**Vacuolar protein sorting-associated protein 16 homolog (Vps16), Mus musculus**

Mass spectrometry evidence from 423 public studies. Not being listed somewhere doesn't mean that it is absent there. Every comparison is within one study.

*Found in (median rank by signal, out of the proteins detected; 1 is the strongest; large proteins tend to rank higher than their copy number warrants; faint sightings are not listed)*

• nucleus pulposus  rank 630 of 4300 (1 study)
• alveolar macrophages  rank 970 of 4000 (1 study)
• B16 cells  rank 1200 of 5600 (1 study)
• podocytes  rank 1500 of 7400 (1 study)
• paw skin  rank 1500 of 6900 (2 studies, 320 to 2700)
• N9 microglia  rank 1400 of 6300 (1 study)
• nucleus accumbens  rank 1300 of 5400 (1 study)
• preosteoclasts  rank 1500 of 5600 (1 study)
• thalamus  rank 1900 of 8800 (1 study)
• intestinal epithelial cells  rank 1700 of 7300 (1 study)
• dentate gyrus  rank 1300 of 3800 (2 studies, 190 to 2300)
• cultured hippocampal neurons  rank 1400 of 4400 (1 study)
• cardiac outflow tract  rank 1600 of 6200 (1 study)
• Paneth cells  rank 1400 of 4600 (1 study)
• frontal cortex  rank 1500 of 5400 (2 studies, 1300 to 1800)
• pancreatic cancer cells  rank 1800 of 7100 (1 study)
• activated B cells  rank 1900 of 7800 (2 studies, 1400 to 2300)
• liver endothelial cells  rank 1400 of 4100 (1 study)
• round spermatids  rank 1700 of 6100 (2 studies, 170 to 3200)
• Paneth cells (Mus musculus with Salmonella enterica)  rank 1500 of 4600 (1 study)
• macrophages  rank 1600 of 5500 (2 studies, 1200 to 2000)
• morula  rank 1400 of 4300 (2 studies, 370 to 2500)
• peritoneal macrophages  rank 1800 of 6800 (1 study)
• cortical astrocytes  rank 1800 of 6500 (1 study)
• bone marrow-derived macrophages  rank 1700 of 5600 (10 studies, middle half 1500 to 1800)
• microglia  rank 1700 of 5600 (10 studies, middle half 1500 to 2600)
• cultured microglia  rank 1900 of 7000 (1 study)
• gonadal white adipocytes  rank 2000 of 7600 (1 study)
• iKras PDAC cells  rank 1700 of 5100 (1 study)
• IMG microglial cells  rank 2100 of 7700 (2 studies, 2000 to 2200)
• splenic red pulp macrophages  rank 1900 of 6400 (1 study)
• spinal cord macrophages  rank 2200 of 8400 (1 study)
• T-cell blasts  rank 1500 of 4100 (1 study)
• corpus callosum  rank 1700 of 5100 (2 studies, 1600 to 1900)
• small intestine  rank 2000 of 6900 (1 study)
• immortalized macrophages  rank 1400 of 3400 (2 studies, 920 to 1900)
• spermatocytes  rank 2100 of 7000 (1 study)
• AML cells  rank 1800 of 5600 (1 study)
• glomeruli  rank 2400 of 9700 (1 study)
• Hoxb8-derived macrophages  rank 1800 of 5100 (2 studies, 1700 to 2000)
• hippocampal neurons  rank 2200 of 7300 (2 studies, 1700 to 2600)
• pericytes  rank 1800 of 5000 (1 study)
• astrocytes  rank 2100 of 6800 (2 studies, 2000 to 2300)
• granulosa cells  rank 1500 of 3200 (1 study)
• dorsal root ganglion macrophages  rank 1100 of 1900 (1 study)
• kidney glomerulus  rank 2500 of 8800 (1 study)
• spleen B cells  rank 2000 of 5900 (2 studies, 1900 to 2200)
• primary neurons  rank 2500 of 9200 (1 study)
• spermatogonia  rank 2300 of 7300 (1 study)
• MEF cells  rank 1900 of 5100 (1 study)
• immortalized bone marrow-derived macrophages  rank 1900 of 5100 (3 studies, 1400 to 2800)
• NSC-34 cells  rank 2200 of 6300 (1 study)
• activated CD4+ T cells  rank 1900 of 4600 (2 studies, 1600 to 2200)
• cerebrospinal fluid  rank 1500 of 2800 (1 study)
• lens fiber cells  rank 1400 of 2300 (1 study)
• B cells  rank 2200 of 6000 (3 studies, 1900 to 2300)
• cortical GFP-negative cells  rank 1800 of 3900 (2 studies, 1400 to 2200)
• Th17 cells  rank 2200 of 6000 (1 study)
• RAW264.7 cells  rank 2100 of 5300 (3 studies, 1600 to 2100)
• bone marrow-derived dendritic cells (Mus musculus with Murine coronavirus)  rank 1500 of 2600 (1 study)
• inhibitory forebrain neurons  rank 1800 of 3800 (1 study)
• brain  rank 2200 of 5800 (33 studies, middle half 1700 to 2700)
• striatum  rank 2200 of 5700 (7 studies, 1200 to 3500)
• cortical neurons  rank 2300 of 5800 (6 studies, 1800 to 2900)
• liver sinusoidal endothelial cells  rank 2400 of 6500 (1 study)
• olfactory bulb  rank 1800 of 3600 (3 studies, 1300 to 2300)
• BV-2 cells  rank 2400 of 6100 (4 studies, 1700 to 3400)
• cortical neurons (Mus musculus with West Nile virus)  rank 2100 of 4800 (1 study)
• sciatic nerve  rank 2600 of 6700 (4 studies, 2000 to 3000)
• dorsal root ganglion  rank 2800 of 7900 (3 studies, 2500 to 3000)
• bone marrow inflammatory monocytes  rank 2600 of 6700 (1 study)
• cerebral cortex  rank 2400 of 5600 (12 studies, middle half 2000 to 2900)
• cerebellum  rank 2600 of 6600 (5 studies, 1300 to 3400)
• bone marrow-derived dendritic cells  rank 1700 of 2900 (2 studies, 1400 to 1900)
• MH22a cells  rank 2500 of 6300 (1 study)
• neocortex  rank 2300 of 5100 (1 study)
• cortico-hippocampal neurons  rank 2000 of 3800 (1 study)
• MutuDC cells  rank 2600 of 6400 (1 study)
• forebrain excitatory neurons  rank 2200 of 4700 (1 study)
• hepatocytes  rank 2600 of 6600 (3 studies, 450 to 2900)
• spleen  rank 2700 of 7000 (10 studies, middle half 2300 to 3400)
• ML-1 cells  rank 2700 of 7000 (1 study)
• C2C12 cells  rank 2500 of 6100 (2 studies, 2500 to 2600)
• bone marrow  rank 2900 of 7600 (2 studies, 2600 to 3100)
• prefrontal cortex  rank 2500 of 5600 (4 studies, 1700 to 2800)
• subcutaneous adipose tissue  rank 2600 of 6200 (2 studies, 2000 to 3200)
• cardiomyocytes  rank 2500 of 5800 (2 studies, 1600 to 3400)
• ventral tegmental area  rank 1900 of 3200 (1 study)
• hepatoma cells  rank 3100 of 8600 (1 study)
• natural killer cells  rank 2300 of 4600 (1 study)
• lung  rank 2700 of 6500 (12 studies, middle half 2200 to 3400)
• forebrain  rank 2900 of 7600 (1 study)
• cortex  rank 2500 of 5400 (2 studies, 2100 to 2800)
• mixed forebrain culture  rank 1900 of 3300 (1 study)
• heart left ventricle  rank 2400 of 5100 (1 study)
• thoracic aorta  rank 3000 of 7900 (1 study)
• bone marrow neutrophils  rank 2100 of 3800 (2 studies, 2000 to 2200)
• kidney medullary cells  rank 2200 of 4200 (1 study)
• J774A.1 cells  rank 2600 of 5900 (1 study)
• soleus muscle  rank 2400 of 4900 (4 studies, 2100 to 3600)
• testis  rank 2900 of 7200 (5 studies, 2500 to 4900)
• blood progenitor cells  rank 3200 of 8300 (1 study)
• embryo head  rank 3000 of 7400 (1 study)
• visceral adipose tissue  rank 2800 of 6300 (2 studies, 2600 to 2900)
• neural retina  rank 2800 of 6200 (2 studies, 2300 to 3200)
• left atrium  rank 2500 of 5300 (2 studies, 2300 to 2800)
• mini-oocytes  rank 2700 of 6000 (1 study)
• fibroblasts  rank 3100 of 7900 (1 study)
• hypothalamus  rank 2800 of 6300 (5 studies, 2200 to 3800)
• B16-F10 cells  rank 3000 of 7400 (1 study)
• left ventricle  rank 2500 of 4900 (3 studies, 1200 to 2900)
• tenocytes  rank 2800 of 6200 (1 study)
• BMA3.1A7 cells  rank 2600 of 5500 (1 study)
• ovary  rank 2900 of 6900 (2 studies, 2400 to 3500)
• neural stem cells  rank 2800 of 6200 (2 studies, 2100 to 3500)
• right atrium  rank 2600 of 5500 (2 studies, 2400 to 2900)
• reticulocytes  rank 1800 of 2700 (1 study)
• lymph node fibroblastic reticular cells  rank 1900 of 2800 (1 study)
• hippocampus  rank 2600 of 5000 (27 studies, middle half 2100 to 2800)
• pancreatic islets  rank 3100 of 7200 (4 studies, 2300 to 3400)
• calvarial osteoblasts  rank 2600 of 4800 (1 study)
• heart  rank 2700 of 5500 (9 studies, middle half 2300 to 2900)
• NIH-3T3 cells  rank 3100 of 6800 (3 studies, 2800 to 3900)
• blood basophils  rank 2300 of 3700 (1 study)
• reprogrammed hepatocytes  rank 2300 of 3800 (1 study)
• pancreas  rank 3200 of 7400 (2 studies, 2700 to 3800)
• lung neutrophils  rank 2400 of 4200 (1 study)
• spinal cord  rank 2800 of 5400 (2 studies, 2200 to 3300)
• thymus  rank 3400 of 7900 (2 studies, 2700 to 4100)
• skeletal muscle  rank 2900 of 5600 (4 studies, 2100 to 5500)
• colon epithelial cells  rank 3000 of 6200 (2 studies, 2700 to 3400)
• Th2 cells  rank 3300 of 7200 (2 studies, 3100 to 3400)
• adipose tissue  rank 3100 of 6500 (1 study)
• marginal zone B cells  rank 2700 of 4900 (1 study)
• splenic marginal zone B cells  rank 2700 of 4900 (1 study)
• right ventricle  rank 2700 of 4900 (2 studies, 2600 to 2800)
• stomach  rank 3500 of 7700 (3 studies, 3100 to 4300)
• embryonic fibroblasts  rank 3200 of 6400 (17 studies, middle half 2900 to 3400)
• colon  rank 3100 of 6100 (6 studies, 600 to 5100)
• liver  rank 3000 of 6000 (39 studies, middle half 2600 to 3300)
• naive CD4+ T cells  rank 2600 of 4200 (2 studies)
• mIMCD-3 cells  rank 2800 of 5100 (2 studies, 2500 to 3200)
• anterior presomitic mesoderm  rank 3500 of 7500 (1 study)
• bEnd.3 cells  rank 2900 of 5300 (2 studies, 2300 to 3600)
• lung tumor  rank 3000 of 5500 (1 study)
• epididymal white adipose tissue  rank 3200 of 6200 (3 studies, 3000 to 3600)
• somites  rank 3500 of 7500 (1 study)
• kidney  rank 3200 of 6200 (12 studies, middle half 2800 to 3400)
• hippocampal CA pyramidal cell layer  rank 2500 of 3800 (1 study)
• leukemia stem cells  rank 3200 of 6100 (2 studies, 2100 to 4300)
• retina  rank 3000 of 5400 (6 studies, 1800 to 4300)
• Ba/F3 cells  rank 3000 of 5300 (2 studies, 2700 to 3300)
• CD8+ T cells  rank 3400 of 6800 (9 studies, middle half 3100 to 3800)
• lung adenocarcinoma cells  rank 3100 of 5500 (1 study)
• midbrain  rank 3000 of 5100 (1 study)
• primary myoblasts  rank 3300 of 6000 (1 study)
• brown adipose tissue  rank 3300 of 6100 (3 studies, 1900 to 3800)
• cortical cultures  rank 2800 of 4200 (1 study)
• preCFU-E bone marrow progenitors  rank 2900 of 4400 (1 study)
• LLC cells  rank 3200 of 5500 (1 study)
• brain endothelial cells  rank 3500 of 6400 (2 studies, 3100 to 3800)
• CD4+ T cells  rank 3700 of 7100 (5 studies, 1900 to 3700)
• cortical cultures (Mus musculus with Human alphaherpesvirus 1)  rank 2800 of 4100 (1 study)
• Neuro-2a cells  rank 3700 of 7200 (2 studies, 2800 to 4700)
• intestine  rank 3900 of 7800 (2 studies, 3800 to 4000)
• kidney tubules  rank 3400 of 6100 (2 studies, 3100 to 3800)
• embryonic stem cells  rank 3300 of 5700 (16 studies, middle half 2900 to 3600)
• full-grown oocytes  rank 2900 of 4200 (1 study)
• hematopoietic progenitor cells  rank 3600 of 6600 (1 study)
• bone marrow pro/pre-B cells  rank 2900 of 4200 (1 study)
• posterior presomitic mesoderm  rank 3900 of 7400 (1 study)
• spinal cord stem cell cultures  rank 3200 of 4900 (1 study)
• jejunum  rank 4000 of 7600 (2 studies, 2800 to 5300)
• cytotoxic T cells  rank 3800 of 6800 (3 studies, 3300 to 3900)
• peritoneal exudate cells  rank 3200 of 4700 (1 study)
• gonadal adipose tissue  rank 3700 of 6400 (1 study)
• cancer-associated fibroblasts  rank 3500 of 5500 (1 study)
• small cell lung cancer cells  rank 3600 of 5700 (1 study)
• gastruloids  rank 3300 of 5000 (1 study)
• retinal progenitor cells  rank 3200 of 4700 (1 study)
• subcutaneous white adipose tissue  rank 3700 of 6100 (3 studies, 530 to 3700)
• embryonic cerebral cortex  rank 3700 of 6200 (2 studies, 3300 to 4100)
• blood myeloid cells  rank 3700 of 6000 (1 study)
• muscle stem cells  rank 3700 of 5800 (2 studies, 3300 to 4100)
• lung fibroblasts  rank 4100 of 7100 (1 study)
• pluripotent stem cells  rank 4200 of 7000 (1 study)
• forearm bone  rank 4000 of 6400 (1 study)
• glomerulus  rank 4000 of 6300 (3 studies, 2800 to 4100)
• femur  rank 4000 of 6200 (1 study)
• γδT17 cells  rank 4000 of 6100 (1 study)
• mast cells  rank 4200 of 6600 (1 study)
• Hepa 1-6 cells  rank 4600 of 7800 (1 study)
• LM3 cells  rank 4000 of 5800 (1 study)
• diaphragm  rank 4100 of 6100 (1 study)
• T cells  rank 4700 of 7400 (1 study)
• MIN6 cells  rank 5100 of 8300 (1 study)
• large intestine  rank 4900 of 7300 (1 study)
• lymph node T cells  rank 4800 of 7000 (1 study)

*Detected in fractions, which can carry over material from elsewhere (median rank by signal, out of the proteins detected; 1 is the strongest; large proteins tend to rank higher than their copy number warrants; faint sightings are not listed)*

• hepatic stellate cells, cytosol  rank 230 of 3100 (1 study)
• brain endothelial cells, extracellular vesicles  rank 420 of 4900 (1 study)
• bone marrow-derived macrophages, phagosomes  rank 540 of 2100 (1 study)
• striatum synaptosomes, synaptosomes  rank 620 of 2500 (1 study)
• J774 macrophages, light membranes  rank 840 of 3100 (1 study)
• bone marrow neutrophils, neutrophil extracellular traps  rank 1200 of 4600 (1 study)
• mesothelial cells, membranes  rank 1500 of 6000 (1 study)
• small intestinal epithelial cells, membranes  rank 1800 of 6400 (1 study)
• bone marrow, membranes  rank 2400 of 8900 (1 study)

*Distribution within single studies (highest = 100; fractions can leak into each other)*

• blastocyst 100, morula 85, 8-cell embryo 62, 4-cell embryo 55, down to late 2-cell embryo 46
• cultured microglia 100, BV-2 cells 93, microglia 45
• brain 100, spleen 92, bone marrow 79, lung 75, down to heart 33
• fractions of neural stem cells: cytosol 100, whole 68, nucleus 41

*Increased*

• amyloid plaques of APPPS1-21 mice vs regions of non-transgenic littermates — laser-microdissected brain tissue regions of mice — 3.3-fold (n=6)
• RDEB vs wild type, 3-4 weeks old — forepaws of mice — quantified only in RDEB 4 wk (n=3)
• 48 h vs 0 h — mouse embryonic stem cell-derived gastruloids — 1.6-fold (n=3)
• Pam3CSK4 priming then transfected lipid IVa vs untreated — immortalized bone-marrow-derived macrophages from mice — 1.9-fold (n=3)
• hepatocyte-specific Atg7 knockout vs control — cytoplasmic fraction of livers from 3-month-old C57BL/6 mice — 1.8-fold
• 32 °C vs 37 °C, both in 350 mOsm/l medium — quiescent primary lung fibroblasts from mice, grown to confluence in culture — 1.4-fold (n=2)
• 4F mini-oocytes (day 21) vs in vivo fully grown oocytes — oocyte-like cells (mini-oocytes) induced in culture from mouse embryonic stem cells vs fully grown oocytes collected from ovaries of mice — 1.7-fold (n=3)
• 8F mini-oocytes (day 21) vs in vivo fully grown oocytes — oocyte-like cells (mini-oocytes) induced in culture from mouse embryonic stem cells vs fully grown oocytes collected from ovaries of mice — 2-fold (n=3)

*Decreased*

• anti-CD40 + IL-4 (40 h) vs naive — B cells purified from lymph nodes of adult C57BL/6 mice — 1.9-fold (n=3)
• anti-IgM (40 h) vs naive — B cells purified from lymph nodes of adult C57BL/6 mice — 2-fold (n=3)
• anti-IgM + anti-CD40 (40 h) vs naive — B cells purified from lymph nodes of adult C57BL/6 mice — 2.1-fold (n=3)
• anti-IgM + anti-CD40 + IL-4 (40 h) vs naive — B cells purified from lymph nodes of adult C57BL/6 mice — 2.1-fold (n=3)
• anti-IgM + IL-4 (40 h) vs naive — B cells purified from lymph nodes of adult C57BL/6 mice — 2-fold (n=3)
• wild-type C. rodentium-attached cells (6 dpi) vs uninfected — EpCAM+ colonic epithelial cells sorted from distal colon of C57BL/6 mice — 1.4-fold (n=3)
• LPS (24 h) vs untreated, in MARCKS knockout cells — immortalized mouse macrophages with CRISPR MARCKS knockout — 1.7-fold (n=3)
• high-fat diet-induced obesity vs chow-fed control — inguinal white adipose tissue of adult male C57BL/6J mice — 1.9-fold (n=5)

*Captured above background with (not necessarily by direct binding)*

• LysoTag lysosome IP vs mock IP — anti-HA pull-downs from homozygous VPS35 D620N knock-in mouse embryonic fibroblasts — 5.4-fold (n=6)
• TMEM192-3xHA anti-HA LysoIP vs untagged background, cells without human APOE — anti-HA lysosome immunoprecipitates from mouse Neuro-2a neuroblastoma cells — 24-fold (n=3)
• TMEM192-3xHA anti-HA LysoIP vs untagged background, cells expressing human APOE3 — anti-HA lysosome immunoprecipitates from mouse Neuro-2a neuroblastoma cells — 17-fold (n=3)
• TMEM192-3xHA anti-HA LysoIP vs untagged background, cells expressing human APOE4 — anti-HA lysosome immunoprecipitates from mouse Neuro-2a neuroblastoma cells — 33-fold (n=3)
• wild-type Cplx4 peptide pull-down vs SNARE-binding-deficient mutant Cplx4 peptide pull-down — Cplx4 peptide affinity purifications from detergent extracts of adult mouse retina — 2.6-fold (n=6, technical repeats)

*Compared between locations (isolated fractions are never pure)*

• brain capillary fraction vs whole brain lysate — Mus musculus — 1.7-fold lower (n=4)
• kidney vs brain — Mus musculus — 1.5-fold lower (n=2)
• liver vs brain — Mus musculus — 1.7-fold lower (n=2)
• liver vs brain — Mus musculus — 1.5-fold lower (n=2)
• nucleus vs whole cell input — mouse neural stem cells — 1.7-fold lower (n=4)
• nucleus vs cytosol — mouse neural stem cells — 2.4-fold lower (n=4)
• thymus vs spleen — Mus musculus — quantified only in spleen (n=3)